# Rattus norvegicus Mns1 – Meiosis-specific nuclear structural protein 1 [Q6AXQ8]

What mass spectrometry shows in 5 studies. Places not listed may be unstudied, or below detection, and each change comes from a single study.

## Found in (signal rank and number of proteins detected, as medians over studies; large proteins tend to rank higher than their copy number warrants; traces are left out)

* spermatids — rank 1800 of 4200 (1 study)
* spermatocytes — rank 2000 of 4300 (1 study)
* INS-1E cells — rank 5300 of 10000 (1 study)

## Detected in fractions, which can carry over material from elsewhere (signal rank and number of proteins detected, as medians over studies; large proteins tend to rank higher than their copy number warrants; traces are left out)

* spermatids, manchette — rank 500 of 1700 (1 study)

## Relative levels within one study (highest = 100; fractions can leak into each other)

* testis 100, kidney 72, brain 35

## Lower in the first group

* thapsigargin 200 nM (16 h) vs untreated, in rat INS-1E insulinoma cells: 2.1x (n=2)
* thapsigargin 200 nM (24 h) vs untreated, in rat INS-1E insulinoma cells: 2.1x (n=2)

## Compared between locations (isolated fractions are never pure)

* membrane fraction vs total lysate, in Rattus norvegicus INS-1E cells: quantified only in total (n=3)